Title: Saccharomyces cerevisiae EMC3, ER membrane protein complex subunit 3 [P36039]

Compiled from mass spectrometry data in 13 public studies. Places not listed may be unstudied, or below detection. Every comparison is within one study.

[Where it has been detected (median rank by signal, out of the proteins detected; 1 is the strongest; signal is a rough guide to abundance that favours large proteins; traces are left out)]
* cultured cells | rank 2000 of 3700 (9 studies, middle half 1700 to 2100)

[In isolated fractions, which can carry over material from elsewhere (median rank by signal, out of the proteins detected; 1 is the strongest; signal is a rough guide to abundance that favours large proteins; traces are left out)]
* cultured cells, ER membranes, Rtn1 immunoisolation | rank 300 of 1600 (1 study)
* cultured cells, 6,000 g pellet | rank 670 of 4000 (1 study)
* cultured cells, 3,000 g pellet | rank 840 of 3900 (1 study)
* cultured cells, ER membranes, Elo3 immunoisolation | rank 630 of 2100 (1 study)
* cultured cells, 1,000 g pellet | rank 880 of 3900 (1 study)
* cultured cells, 12,000 g pellet | rank 960 of 3600 (1 study)

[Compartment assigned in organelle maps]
* endoplasmic reticulum | yeast cells

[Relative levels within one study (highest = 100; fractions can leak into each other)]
* fractions of cultured cells: ER membranes, Rtn1 immunoisolation 100, carbonate-washed membranes 16, crude membranes 5, whole 2
* fractions of cultured cells: 6,000 g pellet 100, 3,000 g pellet 91, 1,000 g pellet 78, 12,000 g pellet 49, down to 24,000 g pellet 14

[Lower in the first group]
* wild-type Saccharomyces cerevisiae cells grown in SCD medium | tunicamycin (4 h) vs untreated | 1.7× (n=4)
* wild-type Saccharomyces cerevisiae cells grown in SCD medium | tunicamycin (4 h) vs untreated, in rpn4 deletion cells | 1.9× (n=4)
* chromatin fraction of alpha-factor G1-arrested Saccharomyces cerevisiae cells | Zeocin vs untreated, in wild-type cells | 1.9× (n=3)
* clarified lysate of Saccharomyces cerevisiae BY4742 cells from log-phase culture | desiccated and rehydrated soluble fraction vs total lysate | quantified only in total lysate (n=3)

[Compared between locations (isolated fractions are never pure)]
* Saccharomyces cerevisiae cells expressing Elo3 bait grown in SCD complete medium | Elo3-isolated ER membranes vs whole cell lysate | 20× higher (n=3)
* Saccharomyces cerevisiae cells expressing Rtn1 bait grown in SCD complete medium | Rtn1-isolated ER membranes vs whole cell lysate | 15× higher (n=3)